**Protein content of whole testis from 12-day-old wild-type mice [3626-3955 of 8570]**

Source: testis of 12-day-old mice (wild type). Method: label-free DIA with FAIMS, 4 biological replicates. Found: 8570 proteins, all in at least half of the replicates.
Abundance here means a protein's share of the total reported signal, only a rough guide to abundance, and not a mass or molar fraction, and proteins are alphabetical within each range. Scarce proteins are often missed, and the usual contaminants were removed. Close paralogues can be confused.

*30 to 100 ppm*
Abhd11 (sn-1-specific diacylglycerol lipase ABHD11) [Q8K4F5]; Aga (N(4)-(beta-N-acetylglucosaminyl)-L-asparaginase) [Q64191]; Akt3 (RAC-gamma serine/threonine-protein kinase) [Q9WUA6]; Arhgap18 (Rho GTPase-activating protein 18) [Q8K0Q5]; Atad2b (ATPase family, AAA domain containing 2B) [E9Q166]; Atp6ap2 (Renin receptor) [Q9CYN9]; Bod1l (Biorientation of chromosomes in cell division protein 1-like 1) [E9Q6J5]; Ccnh (Cyclin-H) [Q61458]; Chaf1b (Chromatin assembly factor 1 subunit B) [Q9D0N7]; Dnajc17 (DnaJ homolog subfamily C member 17) [Q91WT4]; Ergic2 (Endoplasmic reticulum-Golgi intermediate compartment protein 2) [Q9CR89]; Erlin1 (Erlin-1) [Q91X78]; Fkbp15 (FK506-binding protein 15) [Q6P9Q6]; Flot2 (Flotillin-2) [Q60634]; Gpx5 (Epididymal secretory glutathione peroxidase) [P21765]; Hook3 (Protein Hook homolog 3) [Q8BUK6]; Kdm5c (Lysine-specific demethylase 5C) [P41230]; Lsr (Lipolysis-stimulated lipoprotein receptor) [Q99KG5]; Mmgt1 (ER membrane protein complex subunit 5) [Q8K273]; Mrpl13 (Large ribosomal subunit protein uL13m) [Q9D1P0]; Mrpl2 (Large ribosomal subunit protein uL2m) [Q9D773]; Mrpl43 (Large ribosomal subunit protein mL43) [Q99N89]; Mtco1 (Cytochrome c oxidase subunit 1) [P00397]; Plekhg4 (Pleckstrin homology domain containing, family G (with RhoGef domain) member 4) [A0A1L1SU27].
Psme3ip1 (PSME3-interacting protein) [Q91WE2]; Q9D937 (Uncharacterized protein C11orf98 homolog); Rel (Proto-oncogene c-Rel) [P15307]; Rwdd4 (RWD domain-containing protein 4) [Q9CPR1]; Skic3 (Superkiller complex protein 3) [F8VPK0]; Taf5 (Transcription initiation factor TFIID subunit 5) [Q8C092]; Tbc1d10b (TBC1 domain family member 10B) [Q8BHL3]; Tmem70 (Transmembrane protein 70, mitochondrial) [Q921N7]; Tp53rkb (EKC/KEOPS complex subunit Tp53rkb) [Q99PW4]; Ube2f (NEDD8-conjugating enzyme UBE2F) [Q9CY34]; Uggt2 (UDP-glucose glycoprotein glucosyltransferase 2) [E9Q4X2]; Vamp4 (Vesicle-associated membrane protein 4) [O70480]; Xpnpep3 (Xaa-Pro aminopeptidase 3) [B7ZMP1]; Zmym2 (Zinc finger MYM-type protein 2) [Q9CU65].

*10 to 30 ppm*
Aatf (Protein AATF) [Q9JKX4]; Abca2 (ATP-binding cassette sub-family A member 2) [P41234]; Acsl6 (Long-chain-fatty-acid--CoA ligase 6) [Q91WC3]; Adgrg1 (Adhesion G-protein coupled receptor G1) [Q8K209]; Agl (Glycogen debranching enzyme) [F8VPN4]; Akt1s1 (Proline-rich AKT1 substrate 1) [Q9D1F4]; Ank3 (Ankyrin-3) [G5E8K5]; Ano10 (Anoctamin-10) [Q8BH79]; Aplp2 (Amyloid beta precursor like protein 2) [Q06335]; Apoc3 (Apolipoprotein C-III) [P33622]; Apoc4 (Apolipoprotein C-IV) [Q61268].
App (Amyloid-beta precursor protein) [P12023]; Araf (Serine/threonine-protein kinase A-Raf) [P04627]; Arhgap32 (Rho GTPase-activating protein 32) [Q811P8]; Arhgdib (Rho GDP-dissociation inhibitor 2) [Q61599]; Arhgef1 (Rho guanine nucleotide exchange factor 1) [Q61210]; Arl6 (ADP-ribosylation factor-like protein 6) [O88848]; Armc6 (Armadillo repeat-containing protein 6) [Q8BNU0]; Arpin (Arpin) [Q9D0A3]; Ascc2 (Activating signal cointegrator 1 complex subunit 2) [Q91WR3]; Atg12 (Ubiquitin-like protein ATG12) [Q9CQY1]; Atxn2 (Ataxin-2) [O70305].
Avl9 (Late secretory pathway protein AVL9 homolog) [Q80U56]; Babam1 (BRISC and BRCA1-A complex member 1) [Q3UI43]; Baz1a (Bromodomain adjacent to zinc finger domain protein 1A) [O88379]; Baz2a (Bromodomain adjacent to zinc finger domain protein 2A) [Q91YE5]; Bccip (BRCA2 and CDKN1A-interacting protein) [Q9CWI3]; Becn1 (Beclin-1) [O88597]; Bnip1 (Vesicle transport protein SEC20) [Q6QD59]; Btd (Biotinidase) [Q8CIF4]; Camk2g (Calcium/calmodulin-dependent protein kinase type II subunit gamma) [Q923T9]; Camsap1 (Calmodulin-regulated spectrin-associated protein 1) [A2AHC3]; Cask (Peripheral plasma membrane protein CASK) [O70589].
Cavin2 (Caveolae-associated protein 2) [Q63918]; Cbl (E3 ubiquitin-protein ligase CBL) [P22682]; Ccdc160 (Coiled-coil domain-containing protein 160) [Q3UYG1]; Ccdc9 (Coiled-coil domain-containing protein 9) [Q8VC31]; Ccnyl1 (Cyclin-Y-like protein 1) [D3YUJ3]; Cdyl (Chromodomain Y-like protein) [Q9WTK2]; Cep170 (Centrosomal protein of 170 kDa) [Q6A065]; Cep295 (Centrosomal protein of 295 kDa) [Q8BQ48]; Ces2g (Carboxylic ester hydrolase) [E9PV38]; Champ1 (Chromosome alignment-maintaining phosphoprotein 1) [Q8K327]; Cks2 (Cyclin-dependent kinases regulatory subunit 2) [P56390].
Clec12b (C-type lectin domain family 12 member B) [Q149M0]; Clp1 (Polyribonucleotide 5'-hydroxyl-kinase Clp1) [Q99LI9]; Clptm1l (Lipid scramblase CLPTM1L) [Q8BXA5]; Clpx (ATP-dependent clpX-like chaperone, mitochondrial) [Q9JHS4]; Cnn2 (Calponin-2) [Q08093]; Cnot11 (CCR4-NOT transcription complex subunit 11) [Q9CWN7]; Cog2 (Conserved oligomeric Golgi complex subunit 2) [Q921L5]; Cog8 (Conserved oligomeric Golgi complex subunit 8) [Q9JJA2]; Commd2 (COMM domain-containing protein 2) [Q8BXC6]; Cops7b (COP9 signalosome complex subunit 7b) [Q8BV13]; Coro1a (Coronin-1A) [O89053].
Csnk1g3 (Casein kinase I isoform gamma-3) [Q8C4X2]; Ctdp1 (RNA polymerase II subunit A C-terminal domain phosphatase) [Q7TSG2]; Cxxc1 (CXXC-type zinc finger protein 1) [Q9CWW7]; Dcaf13 (DDB1- and CUL4-associated factor 13) [Q6PAC3]; Dcun1d1 (DCN1-like protein 1) [Q9QZ73]; Dhps (Deoxyhypusine synthase) [Q3TXU5]; Dhx40 (Probable ATP-dependent RNA helicase DHX40) [Q6PE54]; Diaph1 (Protein diaphanous homolog 1) [O08808]; Dip2a (Disco-interacting protein 2 homolog A) [Q8BWT5]; Dnajc19 (Mitochondrial import inner membrane translocase subunit TIM14) [Q9CQV7]; Dpf2 (Zinc finger protein ubi-d4) [Q61103].
Dtx2 (Probable E3 ubiquitin-protein ligase DTX2) [Q8R3P2]; Dvl2 (Segment polarity protein dishevelled homolog DVL-2) [Q60838]; Dxo (Decapping and exoribonuclease protein) [O70348]; Dync1i1 (Cytoplasmic dynein 1 intermediate chain 1) [O88485]; Echdc3 (Enoyl-CoA hydratase domain-containing protein 3, mitochondrial) [Q9D7J9]; Efemp2 (EGF-containing fibulin-like extracellular matrix protein 2) [Q9WVJ9]; Efr3a (Protein EFR3 homolog A) [Q8BG67]; Ehmt2 (Histone-lysine N-methyltransferase EHMT2) [Q9Z148]; Eif1 (Eukaryotic translation initiation factor 1) [P48024]; Epn2 (Epsin-2) [Q8CHU3]; Erc1 (ELKS/Rab6-interacting/CAST family member 1) [Q99MI1].
Ercc3 (General transcription and DNA repair factor IIH helicase/translocase subunit XPB) [P49135]; Erg28 (Ergosterol biosynthetic protein 28 homolog) [Q9ERY9]; Erlec1 (Endoplasmic reticulum lectin 1) [Q8VEH8]; Ero1b (ERO1-like protein beta) [Q8R2E9]; Ethe1 (Persulfide dioxygenase ETHE1, mitochondrial) [Q9DCM0]; Exoc8 (Exocyst complex component 8) [Q6PGF7]; Exosc7 (Exosome complex exonuclease RRP42) [Q9D0M0]; Fbln1 (Fibulin-1) [Q08879]; Fntb (Protein farnesyltransferase subunit beta) [Q8K2I1]; Folh1 (Glutamate carboxypeptidase 2) [O35409]; Fra10ac1 (Protein FRA10AC1 homolog) [Q8BP78].
Fto (Alpha-ketoglutarate-dependent dioxygenase FTO) [Q8BGW1]; Ggt5 (Glutathione hydrolase 5 proenzyme) [Q9Z2A9]; Gm5478 (Predicted pseudogene 5478) [A0A2R8VHP3]; Gopc (Golgi-associated PDZ and coiled-coil motif-containing protein) [Q8BH60]; Gstt1 (Glutathione S-transferase theta-1) [Q64471]; Gtf2a2 (Transcription initiation factor IIA subunit 2) [Q80ZM7]; Gtf3c4 (General transcription factor 3C polypeptide 4) [Q8BMQ2]; Gusb (Beta-glucuronidase) [P12265]; Hars2 (Histidine--tRNA ligase, mitochondrial) [Q99KK9]; Hectd3 (E3 ubiquitin-protein ligase HECTD3) [Q3U487]; Hectd4 (HECT domain E3 ubiquitin protein ligase 4) [E9Q2E4].
Hgh1 (Protein HGH1 homolog) [Q8C3I8]; Hspa12b (Heat shock 70 kDa protein 12B) [Q9CZJ2]; Htatip2 (Protein HTATIP2) [Q9Z2G9]; Iba57 (Iron-sulfur cluster assembly factor IBA57, mitochondrial) [Q8CAK1]; Ighv9-2 (Immunoglobulin heavy variable V9-2) [A0A0B4J1J4]; Ints6 (Integrator complex subunit 6) [Q6PCM2]; Ints8 (Integrator complex subunit 8) [Q80V86]; Ipo8 (Importin-8) [Q7TMY7]; Iqgap2 (Ras GTPase-activating-like protein IQGAP2) [Q3UQ44]; Irf2bp1 (Interferon regulatory factor 2-binding protein 1) [Q8R3Y8]; Itih1 (Inter-alpha-trypsin inhibitor heavy chain H1) [Q61702].
Kdm3b (Lysine-specific demethylase 3B) [Q6ZPY7]; Kdsr (3-ketodihydrosphingosine reductase) [Q6GV12]; Keap1 (Kelch-like ECH-associated protein 1) [Q9Z2X8]; Kif3b (Kinesin-like protein KIF3B) [Q61771]; Kpna1 (Importin subunit alpha-5) [Q60960]; L2hgdh (L-2-hydroxyglutarate dehydrogenase, mitochondrial) [Q91YP0]; Lage3 (EKC/KEOPS complex subunit Lage3) [Q9CR70]; Lamtor3 (Ragulator complex protein LAMTOR3) [O88653]; Leo1 (RNA polymerase-associated protein LEO1) [Q5XJE5]; Lipt2 (Octanoyl-[acyl-carrier-protein]:protein N-octanoyltransferase LIPT2, mitochondrial) [Q9D009]; Lmf2 (Lipase maturation factor 2) [Q8C3X8].
Lpin2 (Phosphatidate phosphatase LPIN2) [Q99PI5]; Luc7l3 (Luc7-like protein 3) [Q5SUF2]; Mageb6b2 (MAGE family member B6B1) [A2AHM1]; Mak16 (Protein MAK16 homolog) [Q8BGS0]; Man1b1 (Endoplasmic reticulum mannosyl-oligosaccharide 1,2-alpha-mannosidase) [A2AJ15]; Man2c1 (Alpha-mannosidase 2C1) [Q91W89]; Map2k6 (Dual specificity mitogen-activated protein kinase kinase 6) [P70236]; Map3k21 (Mitogen-activated protein kinase kinase kinase 21) [Q8VDG6]; Map3k4 (Mitogen-activated protein kinase kinase kinase 4) [O08648]; Mapk8ip3 (C-Jun-amino-terminal kinase-interacting protein 3) [Q9ESN9]; Mapre2 (Microtubule-associated protein RP/EB family member 2) [Q8R001].
Mbd2 (Methyl-CpG-binding domain protein 2) [Q9Z2E1]; Mbd3 (Methyl-CpG-binding domain protein 3) [Q9Z2D8]; Mecp2 (Methyl-CpG-binding protein 2) [Q9Z2D6]; Med6 (Mediator of RNA polymerase II transcription subunit 6) [Q921D4]; Med8 (Mediator of RNA polymerase II transcription subunit 8) [Q9D7W5]; Meiob (Meiosis-specific with OB domain-containing protein) [Q9D513]; Mettl2 (tRNA N(3)-cytidine methyltransferase METTL2) [Q8BMK1]; Mia2 (Melanoma inhibitory activity protein 2) [Q91ZV0]; Mid1ip1 (Mid1-interacting protein 1) [Q9CQ20]; Mipep (Mitochondrial intermediate peptidase) [A6H611]; Mix23 (Protein MIX23) [Q8R3Q6].
Mmaa (Methylmalonic aciduria type A homolog, mitochondrial) [Q8C7H1]; Mnat1 (CDK-activating kinase assembly factor MAT1) [P51949]; Mrpl11 (Large ribosomal subunit protein uL11m) [Q9CQF0]; Mrpl23 (Large ribosomal subunit protein uL23m) [O35972]; Mrpl9 (Large ribosomal subunit protein bL9m) [Q99N94]; Mrps21 (Small ribosomal subunit protein bS21m) [P58059]; Mrps24 (Small ribosomal subunit protein uS3m) [Q9CQV5]; Mrps26 (Small ribosomal subunit protein mS26) [Q80ZS3]; Mrps30 (Large ribosomal subunit protein mL65) [Q9D0G0]; Mtnd1 (NADH-ubiquinone oxidoreductase chain 1) [P03888]; Mug1 (Murinoglobulin-1) [P28665].
Myo5b (Unconventional myosin-Vb) [P21271]; Myo9a (Unconventional myosin-IXa) [Q8C170]; Myof (Myoferlin) [Q69ZN7]; Mzt1 (Mitotic-spindle organizing protein 1) [Q8BUR9]; Nacc1 (Nucleus accumbens-associated protein 1) [Q7TSZ8]; Ndufaf7 (Protein arginine methyltransferase NDUFAF7, mitochondrial) [Q9CWG8]; Ndufb2 (NADH dehydrogenase [ubiquinone] 1 beta subcomplex subunit 2, mitochondrial) [Q9CPU2]; Nek1 (Serine/threonine-protein kinase Nek1) [P51954]; Nek9 (Serine/threonine-protein kinase Nek9) [Q8K1R7]; Ngdn (Neuroguidin) [Q9DB96]; Niban2 (Protein Niban 2) [Q8R1F1].
Nob1 (RNA-binding protein NOB1) [Q8BW10]; Nol9 (Polynucleotide 5'-hydroxyl-kinase NOL9) [Q3TZX8]; Nop53 (Ribosome biogenesis protein NOP53) [Q8BK35]; Nop9 (Nucleolar protein 9) [Q8BMC4]; Nras (GTPase NRas) [P08556]; Numb (Protein numb homolog) [Q9QZS3]; Numbl (Numb-like protein) [O08919]; Orc3 (Origin recognition complex subunit 3) [Q9JK30]; Orc5 (Origin recognition complex subunit 5) [Q9WUV0]; Otud6b (Deubiquitinase OTUD6B) [Q8K2H2]; P01631 (Ig kappa chain V-II region 26-10).
Paox (Peroxisomal N(1)-acetyl-spermine/spermidine oxidase) [Q8C0L6]; Pask (PAS domain-containing serine/threonine-protein kinase) [Q8CEE6]; Pex11a (Peroxisomal membrane protein 11A) [Q9Z211]; Pex16 (Peroxisomal membrane protein PEX16) [Q91XC9]; Phax (Phosphorylated adapter RNA export protein) [Q9JJT9]; Pisd (Phosphatidylserine decarboxylase proenzyme, mitochondrial) [Q8BSF4]; Plekhf1 (Pleckstrin homology domain-containing family F member 1) [Q3TB82]; Plxnc1 (Plexin-C1) [Q9QZC2]; Pml (Protein PML) [Q60953]; Polr1b (DNA-directed RNA polymerase I subunit RPA2) [P70700]; Polr3k (DNA-directed RNA polymerase III subunit RPC10) [Q9CQZ7].
Ppfia1 (Ppfia1 protein) [B2RXQ2]; Ppp1r10 (Serine/threonine-protein phosphatase 1 regulatory subunit 10) [Q80W00]; Ppp1r21 (Protein phosphatase 1 regulatory subunit 21) [Q3TDD9]; Ppp1r9b (Neurabin-2) [Q6R891]; Prim2 (DNA primase large subunit) [P33610]; Prkaa1 (5'-AMP-activated protein kinase catalytic subunit alpha-1) [Q5EG47]; Prkag2 (5'-AMP-activated protein kinase subunit gamma-2) [Q91WG5]; Prkd1 (Serine/threonine-protein kinase D1) [Q62101]; Prorsd1 (Prolyl-tRNA synthetase associated domain-containing protein 1) [Q9D820]; Prr15 (Proline-rich protein 15) [Q9D1T5]; Ptpn9 (Tyrosine-protein phosphatase non-receptor type 9) [O35239].
Ptpre (Receptor-type tyrosine-protein phosphatase epsilon) [P49446]; Ptprf (Receptor-type tyrosine-protein phosphatase F) [A2A8L5]; Pvr (Poliovirus receptor) [Q8K094]; Q8WUR0 (Protein C19orf12 homolog); Qsox2 (Sulfhydryl oxidase 2) [Q3TMX7]; Rab20 (Ras-related protein Rab-20) [P35295]; Rabep2 (Rab GTPase-binding effector protein 2) [Q91WG2]; Ralgapa2 (Ral GTPase-activating protein subunit alpha-2) [A3KGS3]; Ranbp9 (Ran-binding protein 9) [P69566]; Rasa2 (Ras GTPase-activating protein 2) [P58069]; Rbm5 (RNA-binding protein 5) [Q91YE7].
Rbm6 (RNA binding motif protein 6) [S4R1W5]; Rbsn (Rabenosyn-5) [Q80Y56]; Rfk (Riboflavin kinase) [Q8CFV9]; Rhpn2 (Rhophilin-2) [Q8BWR8]; Rimoc1 (RAB7A-interacting MON1-CCZ1 complex subunit 1) [Q8BR90]; RO60 (RNA-binding protein Ro60) [O08848]; Rpap3 (RNA polymerase II-associated protein 3) [Q9D706]; Rpl10l (Large ribosomal subunit protein uL16-like) [P86048]; S100a11 (Protein S100-A11) [P50543]; Scaf8 (SR-related and CTD-associated factor 8) [Q6DID3]; Scamp3 (Secretory carrier-associated membrane protein 3) [O35609].
Scyl2 (SCY1-like protein 2) [Q8CFE4]; Sdr39u1 (Epimerase family protein SDR39U1) [Q5M8N4]; Septin10 (Septin-10) [Q8C650]; Septin6 (Septin-6) [Q9R1T4]; Sf3a2 (Splicing factor 3A subunit 2) [Q62203]; Sik3 (Serine/threonine-protein kinase SIK3) [Q6P4S6]; Slc25a33 (Solute carrier family 25 member 33) [Q3TZX3]; Slc30a1 (Proton-coupled zinc antiporter SLC30A1) [Q60738]; Slc44a1 (Choline transporter-like protein 1) [Q6X893]; Slc7a1 (High affinity cationic amino acid transporter 1) [Q09143]; Slc9a6 (Sodium/hydrogen exchanger 6) [A1L3P4].
Smap (Small acidic protein) [Q9R0P4]; Smarcd1 (SWI/SNF-related matrix-associated actin-dependent regulator of chromatin subfamily D member 1) [Q61466]; Smarcd2 (SWI/SNF-related matrix-associated actin-dependent regulator of chromatin subfamily D member 2) [Q99JR8]; Smyd5 (Protein-lysine N-trimethyltransferase SMYD5) [Q3TYX3]; Snrnp27 (U4/U6.U5 small nuclear ribonucleoprotein 27 kDa protein) [Q8K194]; Snupn (Snurportin-1) [Q80W37]; Snx16 (Sorting nexin-16) [Q8C080]; Sord (Sorbitol dehydrogenase) [Q64442]; Sort1 (Sortilin) [Q6PHU5]; Spock2 (Testican-2) [Q9ER58]; Spryd7 (SPRY domain-containing protein 7) [Q3TFQ1].
Sptbn2 (Spectrin beta chain) [Q68FG2]; Sptlc2 (Serine palmitoyltransferase 2) [P97363]; Stag2 (Cohesin subunit SA-2) [O35638]; Stim2 (Stromal interaction molecule 2) [P83093]; Strip1 (Striatin-interacting protein 1) [Q8C079]; Stxbp6 (Syntaxin-binding protein 6) [Q8R3T5]; Sun1 (SUN domain-containing protein 1) [Q9D666]; Suz12 (Polycomb protein Suz12) [Q80U70]; Syne3 (Nesprin-3) [Q4FZC9]; Tap1 (Antigen peptide transporter 1) [P21958]; Tasor (Protein TASOR) [Q69ZR9].
Tbce (Tubulin-specific chaperone E) [Q8CIV8]; Tdp1 (Tyrosyl-DNA phosphodiesterase 1) [Q8BJ37]; Ten1 (CST complex subunit TEN1) [Q9D7K2]; Tfb1m (Dimethyladenosine transferase 1, mitochondrial) [Q8JZM0]; Timeless (Protein timeless homolog) [Q9R1X4]; Tle5 (TLE family member 5) [P63002]; Tmem126a (Transmembrane protein 126A) [Q9D8Y1]; Togaram1 (TOG array regulator of axonemal microtubules protein 1) [Q6A070]; Topbp1 (DNA topoisomerase 2-binding protein 1) [Q6ZQF0]; Tox4 (TOX high mobility group box family member 4) [Q8BU11]; Trappc11 (Trafficking protein particle complex subunit 11) [B2RXC1].
Trim71 (E3 ubiquitin-protein ligase TRIM71) [Q1PSW8]; Trip10 (Cdc42-interacting protein 4) [Q8CJ53]; Tsr1 (Pre-rRNA-processing protein TSR1 homolog) [Q5SWD9]; Tssc4 (U5 small nuclear ribonucleoprotein TSSC4) [Q9JHE7]; Tusc3 (Dolichyl-diphosphooligosaccharide--protein glycosyltransferase subunit TUSC3) [Q8BTV1]; Txn2 (Thioredoxin, mitochondrial) [P97493]; Tyms (Thymidylate synthase) [P07607]; Uqcc2 (Ubiquinol-cytochrome c reductase complex assembly factor 2) [Q9CQY6]; Utp18 (U3 small nucleolar RNA-associated protein 18 homolog) [Q5SSI6]; Utp6 (U3 small nucleolar RNA-associated protein 6 homolog) [Q8VCY6]; Uxs1 (UDP-glucuronic acid decarboxylase 1) [Q91XL3].
Vps33b (Vacuolar protein sorting-associated protein 33B) [P59016]; Vps50 (Syndetin) [Q8CI71]; Vsig1 (V-set and immunoglobulin domain-containing protein 1) [Q9D2J4]; Vtn (Vitronectin) [P29788]; Washc4 (WASH complex subunit 4) [Q3UMB9]; Wdfy3 (WD repeat and FYVE domain-containing protein 3) [Q6VNB8]; Wdr45b (WD repeat domain phosphoinositide-interacting protein 3) [Q9CR39]; Wdr46 (WD repeat-containing protein 46) [Q9Z0H1]; Wwp2 (NEDD4-like E3 ubiquitin-protein ligase WWP2) [Q9DBH0]; Xlr3c (X-linked lymphocyte-regulated protein 3C) [Q61806]; Yars2 (Tyrosine--tRNA ligase, mitochondrial) [Q8BYL4].
Yipf5 (Protein YIPF5) [Q9EQQ2]; Ythdf1 (YTH domain-containing family protein 1) [P59326]; Zc3h13 (Zinc finger CCCH domain-containing protein 13) [E9Q784]; Zfyve21 (Zinc finger FYVE domain-containing protein 21) [Q8VCM3]; Zglp1 (GATA-type zinc finger protein 1) [Q1WG82]; Zwint (Outer kinetochore KNL1 complex subunit ZWINT) [Q9CQU5].